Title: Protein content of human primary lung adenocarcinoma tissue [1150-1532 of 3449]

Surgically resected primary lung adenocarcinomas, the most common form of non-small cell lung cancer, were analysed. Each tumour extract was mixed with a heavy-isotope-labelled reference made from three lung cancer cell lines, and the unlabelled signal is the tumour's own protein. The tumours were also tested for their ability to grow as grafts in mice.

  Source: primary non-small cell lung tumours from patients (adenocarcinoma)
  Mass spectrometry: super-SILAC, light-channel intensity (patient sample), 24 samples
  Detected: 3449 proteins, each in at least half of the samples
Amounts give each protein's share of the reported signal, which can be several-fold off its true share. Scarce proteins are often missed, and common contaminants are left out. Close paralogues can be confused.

FAM162A (Protein FAM162A): 86 ppm; ECH1 (Delta(3,5)-Delta(2,4)-dienoyl-CoA isomerase, mitochondrial): 86 ppm; EMC1 (ER membrane protein complex subunit 1): 86 ppm; NUP133 (Nuclear pore complex protein Nup133): 85 ppm; NUDT21 (Cleavage and polyadenylation specificity factor subunit 5): 85 ppm; BZW1 (eIF5-mimic protein 2): 85 ppm; LTBP2 (Latent-transforming growth factor beta-binding protein 2): 85 ppm, detected in 21 of 24; INF2 (Inverted formin-2): 85 ppm; SNRNP40 (U5 small nuclear ribonucleoprotein 40 kDa protein): 85 ppm; BCLAF1 (Bcl-2-associated transcription factor 1): 85 ppm.
ACIN1 (Apoptotic chromatin condensation inducer in the nucleus): 84 ppm; TNS3 (Tensin-3): 84 ppm; MRPL12 (Large ribosomal subunit protein bL12m): 84 ppm; BSG (Basigin): 84 ppm; COPS2 (COP9 signalosome complex subunit 2): 84 ppm; GLRX3 (Glutaredoxin-3): 84 ppm; AIMP2 (Aminoacyl tRNA synthase complex-interacting multifunctional protein 2): 83 ppm; PSMD8 (26S proteasome non-ATPase regulatory subunit 8): 83 ppm; ARFIP1 (Arfaptin-1): 83 ppm; MAP1B (Microtubule-associated protein 1B): 83 ppm.
SQSTM1 (Sequestosome-1): 83 ppm; PRKRA (Interferon-inducible double-stranded RNA-dependent protein kinase activator A): 82 ppm; SNRPA1 (U2 small nuclear ribonucleoprotein A'): 82 ppm; ABHD11 (sn-1-specific diacylglycerol lipase ABHD11): 81 ppm; RBM25 (RNA-binding protein 25): 81 ppm; CCDC47 (PAT complex subunit CCDC47): 81 ppm; TPD52 (Tumor protein D52): 81 ppm; EIF3M (Eukaryotic translation initiation factor 3 subunit M): 81 ppm, detected in 21 of 24; PLOD2 (Procollagen-lysine,2-oxoglutarate 5-dioxygenase 2): 80 ppm, detected in 22 of 24; GMPPB (Mannose-1-phosphate guanylyltransferase catalytic subunit beta): 80 ppm.
S100A13 (Protein S100-A13): 80 ppm, detected in 23 of 24; EIF5 (Eukaryotic translation initiation factor 5): 80 ppm; SSR3 (Translocon-associated protein subunit gamma): 80 ppm; REEP5 (Receptor expression-enhancing protein 5): 80 ppm; RPL35A (Large ribosomal subunit protein eL33): 80 ppm; CD163 (Scavenger receptor cysteine-rich type 1 protein M130): 79 ppm, detected in 23 of 24; ALDH16A1 (Aldehyde dehydrogenase family 16 member A1): 79 ppm; FEN1 (Flap endonuclease 1): 79 ppm; TWF2 (Twinfilin-2): 79 ppm; EGFR (Epidermal growth factor receptor): 79 ppm.
OGN (Mimecan): 79 ppm, detected in 21 of 24; SNX3 (Sorting nexin-3): 79 ppm; HARS1 (Histidine--tRNA ligase, cytoplasmic): 79 ppm; AP3D1 (AP-3 complex subunit delta-1): 79 ppm; GOT1 (Aspartate aminotransferase, cytoplasmic): 79 ppm; CSRP1 (Cysteine and glycine-rich protein 1): 79 ppm; IGHG4 (Immunoglobulin heavy constant gamma 4): 79 ppm, detected in 20 of 24; EPB41L3 (Band 4.1-like protein 3): 78 ppm; FAU (Ubiquitin-like FUBI-ribosomal protein eS30 fusion protein): 78 ppm, detected in 21 of 24; SPCS3 (Signal peptidase complex subunit 3): 78 ppm, detected in 23 of 24.
SAMM50 (Sorting and assembly machinery component 50 homolog): 77 ppm; UBA3 (NEDD8-activating enzyme E1 catalytic subunit): 77 ppm; GNG12 (Guanine nucleotide-binding protein G(I)/G(S)/G(O) subunit gamma-12): 77 ppm; OLA1 (Obg-like ATPase 1): 77 ppm; ATP5ME (ATP synthase F(0) complex subunit e, mitochondrial): 77 ppm; EIF2AK2 (Interferon-induced, double-stranded RNA-activated protein kinase): 77 ppm; APEH (Acylamino-acid-releasing enzyme): 76 ppm; COLGALT1 (Procollagen galactosyltransferase 1): 76 ppm; HMOX2 (Heme oxygenase 2): 76 ppm; IDH3A (Isocitrate dehydrogenase [NAD] subunit alpha, mitochondrial): 76 ppm.
SNX6 (Sorting nexin-6): 76 ppm; SUMO2 (Small ubiquitin-related modifier 2): 76 ppm; TST (Thiosulfate sulfurtransferase): 75 ppm; DNPEP (Aspartyl aminopeptidase): 75 ppm; EIF3H (Eukaryotic translation initiation factor 3 subunit H): 75 ppm; IGKV4-1 (Immunoglobulin kappa variable 4-1): 75 ppm, detected in 16 of 24; ETF1 (Eukaryotic peptide chain release factor subunit 1): 75 ppm; PPP2CA (Serine/threonine-protein phosphatase 2A catalytic subunit alpha isoform): 75 ppm; RAD23B (UV excision repair protein RAD23 homolog B): 75 ppm; SNRPE (Small nuclear ribonucleoprotein E): 74 ppm.
OCIAD2 (OCIA domain-containing protein 2): 74 ppm; SLC2A1 (Solute carrier family 2, facilitated glucose transporter member 1): 74 ppm; SF3A2 (Splicing factor 3A subunit 2): 74 ppm; SDCBP (Syntenin-1): 74 ppm; DNAJA2 (DnaJ homolog subfamily A member 2): 74 ppm; COPS6 (COP9 signalosome complex subunit 6): 74 ppm, detected in 23 of 24; RAVER1 (Ribonucleoprotein PTB-binding 1): 74 ppm; UFL1 (E3 UFM1-protein ligase 1): 74 ppm; TPP2 (Tripeptidyl-peptidase 2): 73 ppm; GNAQ (Guanine nucleotide-binding protein G(q) subunit alpha): 73 ppm.
CKAP5 (Cytoskeleton-associated protein 5): 73 ppm; RNPS1 (RNA-binding protein with serine-rich domain 1): 73 ppm; GORASP2 (Golgi reassembly-stacking protein 2): 73 ppm; PSMB6 (Proteasome subunit beta type-6): 73 ppm; GRN (Progranulin): 73 ppm; SRSF6 (Serine/arginine-rich splicing factor 6): 73 ppm; RSL1D1 (Ribosomal L1 domain-containing protein 1): 72 ppm; AP3M1 (AP-3 complex subunit mu-1): 72 ppm; ATP5MF (ATP synthase F(0) complex subunit f, mitochondrial): 72 ppm; GALK1 (Galactokinase): 72 ppm.
S100A16 (Protein S100-A16): 72 ppm; AP3B1 (AP-3 complex subunit beta-1): 72 ppm; ELOC (Elongin-C): 72 ppm; PARP4 (Protein mono-ADP-ribosyltransferase PARP4): 72 ppm; BANF1 (Barrier-to-autointegration factor): 72 ppm; PAFAH1B1 (Platelet-activating factor acetylhydrolase IB subunit beta): 71 ppm; AP1M1 (AP-1 complex subunit mu-1): 71 ppm; KPNA4 (Importin subunit alpha-3): 71 ppm; TRA2B (Transformer-2 protein homolog beta): 71 ppm; PRPS1 (Ribose-phosphate pyrophosphokinase 1): 71 ppm.
NSFL1C (NSFL1 cofactor p47): 71 ppm; ATP6V0D1 (V-type proton ATPase subunit d 1): 71 ppm; VAPB (Vesicle-associated membrane protein-associated protein B/C): 71 ppm; PYCR2 (Pyrroline-5-carboxylate reductase 2): 71 ppm; NAA15 (N-alpha-acetyltransferase 15, NatA auxiliary subunit): 70 ppm; ILVBL (2-hydroxyacyl-CoA lyase 2): 70 ppm; KYNU (Kynureninase): 70 ppm; LUC7L2 (Putative RNA-binding protein Luc7-like 2): 70 ppm; RTN1 (Reticulon-1): 70 ppm; NPLOC4 (Nuclear protein localization protein 4 homolog): 70 ppm.
FHL2 (Four and a half LIM domains protein 2): 70 ppm; APRT (Adenine phosphoribosyltransferase): 70 ppm; NAGK (N-acetyl-D-glucosamine kinase): 69 ppm; PPP1R7 (Protein phosphatase 1 regulatory subunit 7): 69 ppm; TOMM22 (Mitochondrial import receptor subunit TOM22 homolog): 69 ppm; RABGGTA (Geranylgeranyl transferase type-2 subunit alpha): 69 ppm; KPNA6 (Importin subunit alpha-7): 69 ppm; PNPT1 (Polyribonucleotide nucleotidyltransferase 1, mitochondrial): 69 ppm; PPP1R12A (Protein phosphatase 1 regulatory subunit 12A): 69 ppm; C1QB (Complement C1q subcomponent subunit B): 69 ppm, detected in 18 of 24.
HSDL2 (Hydroxysteroid dehydrogenase-like protein 2): 69 ppm; EIF3K (Eukaryotic translation initiation factor 3 subunit K): 69 ppm; DDX18 (ATP-dependent RNA helicase DDX18): 68 ppm; SART3 (Spliceosome associated factor 3, U4/U6 recycling protein): 68 ppm; OCIAD1 (OCIA domain-containing protein 1): 68 ppm; ARHGDIA (Rho GDP-dissociation inhibitor 1): 68 ppm; RAD50 (DNA repair protein RAD50): 68 ppm; EEF1E1 (Eukaryotic translation elongation factor 1 epsilon-1): 68 ppm; CYBB (NADPH oxidase 2): 68 ppm, detected in 22 of 24; SRI (Sorcin): 68 ppm.
GC (Vitamin D-binding protein): 68 ppm, detected in 23 of 24; NT5E (5'-nucleotidase): 68 ppm; SRPRA (Signal recognition particle receptor subunit alpha): 68 ppm; PSMB9 (Proteasome subunit beta type-9): 68 ppm; VPS13C (Intermembrane lipid transfer protein VPS13C): 68 ppm; TXN (Thioredoxin): 67 ppm; OSTF1 (Osteoclast-stimulating factor 1): 67 ppm; SEC24A (Protein transport protein Sec24A): 67 ppm; MCM7 (DNA replication licensing factor MCM7): 67 ppm; SEC11C (Signal peptidase complex catalytic subunit SEC11C): 67 ppm, detected in 22 of 24.
PTPA (Serine/threonine-protein phosphatase 2A activator): 67 ppm, detected in 23 of 24; LXN (Latexin): 67 ppm; DPP7 (Dipeptidyl peptidase 2): 67 ppm; BAG6 (Large proline-rich protein BAG6): 66 ppm; CHCHD2/CHCHD2P9 (Coiled-coil-helix-coiled-coil-helix domain-containing protein 2): 66 ppm; NCBP1 (Nuclear cap-binding protein subunit 1): 66 ppm; SEL1L (Protein sel-1 homolog 1): 66 ppm; PSMD10 (26S proteasome non-ATPase regulatory subunit 10): 66 ppm; NCKAP1 (Nck-associated protein 1): 66 ppm; DTX3L (E3 ubiquitin-protein ligase DTX3L): 65 ppm.
FAM98B (Protein FAM98B): 65 ppm; ITPR3 (Inositol 1,4,5-trisphosphate-gated calcium channel ITPR3): 65 ppm; GBP1 (Guanylate-binding protein 1): 65 ppm; NDUFB8 (NADH dehydrogenase [ubiquinone] 1 beta subcomplex subunit 8, mitochondrial): 65 ppm; PPT1 (Palmitoyl-protein thioesterase 1): 65 ppm; SERPINC1 (Antithrombin-III): 65 ppm, detected in 22 of 24; SGPL1 (Sphingosine-1-phosphate lyase 1): 65 ppm; PAPSS1 (Bifunctional 3'-phosphoadenosine 5'-phosphosulfate synthase 1): 64 ppm; TACSTD2 (Tumor-associated calcium signal transducer 2): 64 ppm; MCM2 (DNA replication licensing factor MCM2): 64 ppm.
SNX1 (Sorting nexin-1): 64 ppm; JCHAIN (Immunoglobulin J chain): 64 ppm, detected in 20 of 24; SRP54 (Signal recognition particle subunit SRP54): 64 ppm; HINT1 (Adenosine 5'-monophosphoramidase HINT1): 64 ppm; PLP2 (Proteolipid protein 2): 64 ppm; DNAJC3 (DnaJ homolog subfamily C member 3): 64 ppm; LYPLA2 (Acyl-protein thioesterase 2): 63 ppm; EIF4B (Eukaryotic translation initiation factor 4B): 63 ppm; TBC1D9B (TBC1 domain family member 9B): 63 ppm; CLTA (Clathrin light chain A): 63 ppm.
FAM114A1 (Protein NOXP20): 63 ppm; MAP1S (Microtubule-associated protein 1S): 63 ppm; CP (Ceruloplasmin): 63 ppm, detected in 20 of 24; SLC25A12 (Electrogenic aspartate/glutamate antiporter SLC25A12, mitochondrial): 63 ppm; KPNA3 (Importin subunit alpha-4): 63 ppm; MAGOHB (Protein mago nashi homolog 2): 63 ppm; SRSF9 (Serine/arginine-rich splicing factor 9): 62 ppm; ALDH7A1 (Alpha-aminoadipic semialdehyde dehydrogenase): 62 ppm; XPO7 (Exportin-7): 62 ppm; COX6B1 (Cytochrome c oxidase subunit 6B1): 62 ppm.
GMPS (GMP synthase [glutamine-hydrolyzing]): 62 ppm; ATP13A1 (Endoplasmic reticulum transmembrane helix translocase): 62 ppm, detected in 23 of 24; NMES1 (Normal mucosa of esophagus-specific gene 1 protein): 62 ppm; OSBP (Oxysterol-binding protein 1): 62 ppm; NUTF2 (Nuclear transport factor 2): 62 ppm; ADSL (Adenylosuccinate lyase): 62 ppm; COPG2 (Coatomer subunit gamma-2): 62 ppm; PDS5A (Sister chromatid cohesion protein PDS5 homolog A): 62 ppm; NDUFA13 (NADH dehydrogenase [ubiquinone] 1 alpha subcomplex subunit 13): 61 ppm; DDRGK1 (DDRGK domain-containing protein 1): 61 ppm.
FLOT2 (Flotillin-2): 61 ppm, detected in 23 of 24; SCRIB (Protein scribble homolog): 61 ppm; GBA1 (Lysosomal acid glucosylceramidase): 61 ppm; UMPS (Uridine 5'-monophosphate synthase): 61 ppm; MCTS1 (Malignant T-cell-amplified sequence 1): 61 ppm; HDAC1 (Histone deacetylase 1): 61 ppm; TIMM50 (Mitochondrial import inner membrane translocase subunit TIM50): 61 ppm; DNAJC13 (DnaJ homolog subfamily C member 13): 61 ppm, detected in 23 of 24; SERPING1 (Plasma protease C1 inhibitor): 61 ppm, detected in 23 of 24; CCAR1 (Cell division cycle and apoptosis regulator protein 1): 60 ppm.
PNN (Pinin): 60 ppm; UBA2 (SUMO-activating enzyme subunit 2): 60 ppm; COPS3 (COP9 signalosome complex subunit 3): 60 ppm, detected in 23 of 24; ABHD14B (Putative protein-lysine deacylase ABHD14B): 60 ppm; SKP1 (S-phase kinase-associated protein 1): 60 ppm; LAMTOR1 (Ragulator complex protein LAMTOR1): 60 ppm; ZMPSTE24 (CAAX prenyl protease 1 homolog): 60 ppm; HEXB (Beta-hexosaminidase subunit beta): 60 ppm; TSNAX (Translin-associated protein X): 60 ppm; PRRC1 (Protein PRRC1): 60 ppm.
ATP6V1H (V-type proton ATPase subunit H): 59 ppm; APPL1 (DCC-interacting protein 13-alpha): 59 ppm, detected in 22 of 24; PFKM (ATP-dependent 6-phosphofructokinase, muscle type): 59 ppm; PGM1 (Phosphoglucomutase-1): 59 ppm; MYBBP1A (Myb-binding protein 1A): 59 ppm; PRG2 (Bone marrow proteoglycan): 59 ppm, detected in 18 of 24; SYPL1 (Synaptophysin-like protein 1): 59 ppm, detected in 18 of 24; IDH3G (Isocitrate dehydrogenase [NAD] subunit gamma, mitochondrial): 58 ppm; G3BP2 (Ras GTPase-activating protein-binding protein 2): 58 ppm; ADK (Adenosine kinase): 58 ppm.
COPS8 (COP9 signalosome complex subunit 8): 58 ppm; LMO7 (LIM domain only protein 7): 58 ppm; TMEM33 (Transmembrane protein 33): 57 ppm, detected in 23 of 24; BAG2 (BAG family molecular chaperone regulator 2): 57 ppm; DUSP3 (Dual specificity protein phosphatase 3): 57 ppm; IPO4 (Importin-4): 57 ppm; SDF2L1 (Stromal cell-derived factor 2-like protein 1): 57 ppm, detected in 21 of 24; TMED2 (Transmembrane emp24 domain-containing protein 2): 57 ppm, detected in 23 of 24; PRPF40A (Pre-mRNA-processing factor 40 homolog A): 57 ppm; BRIX1 (Ribosome biogenesis protein BRX1 homolog): 57 ppm.
AGRN (Agrin): 57 ppm; ACOT1/ACOT2 (Acyl-coenzyme A thioesterase 1): 57 ppm; DARS2 (Aspartate--tRNA ligase, mitochondrial): 57 ppm; GPS1 (COP9 signalosome complex subunit 1): 57 ppm; MCAM (Cell surface glycoprotein MUC18): 57 ppm; SLC44A1 (Choline transporter-like protein 1): 56 ppm; LSP1 (Lymphocyte-specific protein 1): 56 ppm, detected in 19 of 24; RALB (Ras-related protein Ral-B): 56 ppm; HP (Haptoglobin): 56 ppm, detected in 22 of 24; STX12 (Syntaxin-12): 56 ppm, detected in 23 of 24.
GOLPH3 (Golgi phosphoprotein 3): 56 ppm, detected in 23 of 24; MCM6 (DNA replication licensing factor MCM6): 56 ppm; BROX (BRO1 domain-containing protein BROX): 56 ppm; IPO9 (Importin-9): 56 ppm, detected in 23 of 24; ATP5MK (ATP synthase F(0) complex subunit k, mitochondrial): 56 ppm; DDX42 (ATP-dependent RNA helicase DDX42): 56 ppm; SMARCA5 (SWI/SNF-related matrix-associated actin-dependent regulator of chromatin subfamily A member 5): 55 ppm; POLR2B (DNA-directed RNA polymerase II subunit RPB2): 55 ppm; NUP62 (Nuclear pore glycoprotein p62): 55 ppm; OXSR1 (Serine/threonine-protein kinase OSR1): 55 ppm.
PBXIP1 (Pre-B-cell leukemia transcription factor-interacting protein 1): 55 ppm; CSNK2B (Casein kinase II subunit beta): 55 ppm; STK24 (Serine/threonine-protein kinase 24): 55 ppm; GPT2 (Alanine aminotransferase 2): 55 ppm, detected in 18 of 24; PRPF4 (U4/U6 small nuclear ribonucleoprotein Prp4): 55 ppm; ATP6V1E1 (V-type proton ATPase subunit E 1): 55 ppm; BOLA2 (BolA-like protein 2): 55 ppm; SEC63 (Translocation protein SEC63 homolog): 54 ppm; ISOC2 (Isochorismatase domain-containing protein 2): 54 ppm; ARHGEF1 (Rho guanine nucleotide exchange factor 1): 54 ppm.
RPL28 (Large ribosomal subunit protein eL28): 54 ppm, detected in 23 of 24; RAB21 (Ras-related protein Rab-21): 54 ppm; SCAMP2 (Secretory carrier-associated membrane protein 2): 54 ppm; ARHGDIB (Rho GDP-dissociation inhibitor 2): 54 ppm; CUTA (Protein CutA): 54 ppm; C1QC (Complement C1q subcomponent subunit C): 54 ppm, detected in 22 of 24; NUP214 (Nuclear pore complex protein Nup214): 54 ppm; SNRPG/SNRPGP15 (Small nuclear ribonucleoprotein G): 54 ppm; ITGB5 (Integrin beta-5): 54 ppm; AFG3L2 (Mitochondrial inner membrane m-AAA protease component AFG3L2): 54 ppm.
GAR1 (H/ACA ribonucleoprotein complex subunit 1): 54 ppm; ECI1 (Enoyl-CoA delta isomerase 1, mitochondrial): 54 ppm; PSME3 (Proteasome activator complex subunit 3): 54 ppm; RPL37A (Large ribosomal subunit protein eL43): 54 ppm; NDUFAB1 (Acyl carrier protein, mitochondrial): 53 ppm, detected in 23 of 24; AKR1B10 (Aldo-keto reductase family 1 member B10): 53 ppm; TSFM (Elongation factor Ts, mitochondrial): 53 ppm; SUCLG1 (Succinate--CoA ligase [ADP/GDP-forming] subunit alpha, mitochondrial): 53 ppm; SPAG9 (C-Jun-amino-terminal kinase-interacting protein 4): 53 ppm; NPTN (Neuroplastin): 53 ppm.
XPNPEP1 (Xaa-Pro aminopeptidase 1): 53 ppm; TFAM (Transcription factor A, mitochondrial): 53 ppm; SRSF11 (Serine/arginine-rich splicing factor 11): 53 ppm; PSMB5 (Proteasome subunit beta type-5): 53 ppm; NDUFA4 (Cytochrome c oxidase subunit NDUFA4): 53 ppm; SMARCC2 (SWI/SNF complex subunit SMARCC2): 53 ppm; CISD2 (CDGSH iron-sulfur domain-containing protein 2): 53 ppm, detected in 23 of 24; SH3GLB1 (Endophilin-B1): 53 ppm; IGF2BP3 (Insulin-like growth factor 2 mRNA-binding protein 3): 53 ppm; PPL (Periplakin): 53 ppm, detected in 19 of 24.
HDHD5 (Haloacid dehalogenase-like hydrolase domain-containing 5): 52 ppm, detected in 23 of 24; LYN (Tyrosine-protein kinase Lyn): 52 ppm, detected in 23 of 24; ADPGK (ADP-dependent glucokinase): 52 ppm, detected in 23 of 24; ACACA (Acetyl-CoA carboxylase 1): 52 ppm; RBM47 (RNA-binding protein 47): 52 ppm; TMCO1 (Calcium load-activated calcium channel): 52 ppm, detected in 23 of 24; MCM4 (DNA replication licensing factor MCM4): 52 ppm; SBDS (Ribosome maturation protein SBDS): 52 ppm; THBS2 (Thrombospondin-2): 51 ppm, detected in 15 of 24; NHP2 (H/ACA ribonucleoprotein complex subunit 2): 51 ppm, detected in 23 of 24.
ALG5 (Dolichyl-phosphate beta-glucosyltransferase): 51 ppm; FXR1 (RNA-binding protein FXR1): 51 ppm; SLFN5 (Schlafen family member 5): 51 ppm; SEC61B (Protein transport protein Sec61 subunit beta): 51 ppm, detected in 18 of 24; IFI30 (Gamma-interferon-inducible lysosomal thiol reductase): 51 ppm, detected in 23 of 24; F11R (Junctional adhesion molecule A): 51 ppm; MAN2A1 (Alpha-mannosidase 2): 51 ppm; PSMF1 (Proteasome inhibitor PI31 subunit): 51 ppm, detected in 23 of 24; ADGRE5 (Adhesion G protein-coupled receptor E5): 51 ppm; MIF (Macrophage migration inhibitory factor): 51 ppm.
USP39 (Ubiquitin carboxyl-terminal hydrolase 39): 51 ppm; LRRFIP1 (Leucine-rich repeat flightless-interacting protein 1): 50 ppm; MBOAT7 (Membrane-bound acylglycerophosphatidylinositol O-acyltransferase MBOAT7): 50 ppm; NDUFV2 (NADH dehydrogenase [ubiquinone] flavoprotein 2, mitochondrial): 50 ppm; SCYL1 (N-terminal kinase-like protein): 50 ppm; TIMM13 (Mitochondrial import inner membrane translocase subunit Tim13): 50 ppm, detected in 22 of 24; ME1 (NADP-dependent malic enzyme): 50 ppm; PSAT1 (Phosphoserine aminotransferase): 50 ppm; ACAA1 (3-ketoacyl-CoA thiolase, peroxisomal): 50 ppm; LAMTOR3 (Ragulator complex protein LAMTOR3): 50 ppm, detected in 23 of 24.
MAGT1 (Dolichyl-diphosphooligosaccharide--protein glycosyltransferase subunit MAGT1): 50 ppm; MYO1D (Unconventional myosin-Id): 50 ppm, detected in 22 of 24; NAE1 (NEDD8-activating enzyme E1 regulatory subunit): 50 ppm; TIMP1 (Metalloproteinase inhibitor 1): 49 ppm; FKBP10 (Peptidyl-prolyl cis-trans isomerase FKBP10): 49 ppm; PPA2 (Inorganic pyrophosphatase 2, mitochondrial): 49 ppm; SYMPK (Symplekin): 49 ppm, detected in 23 of 24; GMPPA (Mannose-1-phosphate guanylyltransferase regulatory subunit alpha): 49 ppm; EML2 (Echinoderm microtubule-associated protein-like 2): 49 ppm; GSTM3 (Glutathione S-transferase Mu 3): 49 ppm.
MFGE8 (Lactadherin): 49 ppm, detected in 23 of 24; LARP1 (La-related protein 1): 49 ppm; NUDC (Nuclear migration protein nudC): 48 ppm; SCO1 (Protein SCO1 homolog, mitochondrial): 48 ppm; HTRA1 (Serine protease HTRA1): 48 ppm, detected in 17 of 24; SNX27 (Sorting nexin-27): 48 ppm; NCSTN (Nicastrin): 48 ppm; SAE1 (SUMO-activating enzyme subunit 1): 48 ppm; FIP1L1 (Pre-mRNA 3'-end-processing factor FIP1): 48 ppm; SPR (Sepiapterin reductase): 48 ppm.
DPM1 (Dolichol-phosphate mannosyltransferase subunit 1): 48 ppm, detected in 23 of 24; PRMT5 (Protein arginine N-methyltransferase 5): 48 ppm; SORD (Sorbitol dehydrogenase): 48 ppm; ITIH1 (Inter-alpha-trypsin inhibitor heavy chain H1): 48 ppm, detected in 20 of 24; SRM (Spermidine synthase): 48 ppm; DYNC1LI1 (Cytoplasmic dynein 1 light intermediate chain 1): 48 ppm; MTX2 (Metaxin-2): 48 ppm; SOD1 (Superoxide dismutase [Cu-Zn]): 48 ppm; SMS (Spermine synthase): 47 ppm; GOLGB1 (Golgin subfamily B member 1): 47 ppm.
DPP3 (Dipeptidyl peptidase 3): 47 ppm; DERL1 (Derlin-1): 47 ppm; TKFC (Triokinase/FMN cyclase): 47 ppm; CKB (Creatine kinase B-type): 47 ppm; CTSC (Dipeptidyl peptidase 1): 47 ppm; CPSF6 (Cleavage and polyadenylation specificity factor subunit 6): 47 ppm, detected in 23 of 24; HTATIP2 (Protein HTATIP2): 47 ppm; NDUFA3 (NADH dehydrogenase [ubiquinone] 1 alpha subcomplex subunit 3): 47 ppm, detected in 23 of 24; ARF6 (ADP-ribosylation factor 6): 47 ppm; PPIF (Peptidyl-prolyl cis-trans isomerase F, mitochondrial): 47 ppm.
SHMT1 (Serine hydroxymethyltransferase, cytosolic): 46 ppm, detected in 23 of 24; WASF2 (Actin-binding protein WASF2): 46 ppm; MCCC2 (Methylcrotonoyl-CoA carboxylase beta chain, mitochondrial): 46 ppm; PLXNB2 (Plexin-B2): 46 ppm; TJP1 (Tight junction protein 1): 46 ppm; SDC1 (Syndecan-1): 46 ppm; AHCYL2 (Adenosylhomocysteinase 3): 46 ppm; MNDA (Myeloid cell nuclear differentiation antigen): 46 ppm; GALE (UDP-glucose 4-epimerase): 46 ppm; LAMB3 (Laminin subunit beta-3): 46 ppm, detected in 22 of 24.
PLA2G4A (Cytosolic phospholipase A2): 46 ppm, detected in 22 of 24; UBTF (Nucleolar transcription factor 1): 46 ppm; MCM3 (DNA replication licensing factor MCM3): 46 ppm; RNASE3 (Eosinophil cationic protein): 45 ppm, detected in 16 of 24; UTRN (Utrophin): 45 ppm, detected in 23 of 24; RDH11 (Retinol dehydrogenase 11): 45 ppm; PDIA5 (Protein disulfide-isomerase A5): 45 ppm; CSTB (Cystatin-B): 45 ppm, detected in 22 of 24; SERPINB2 (Plasminogen activator inhibitor 2): 45 ppm; TRIP6 (Thyroid receptor-interacting protein 6): 45 ppm.
PLS1 (Plastin-1): 45 ppm; GAA (Lysosomal alpha-glucosidase): 45 ppm; SRSF2 (Serine/arginine-rich splicing factor 2): 45 ppm.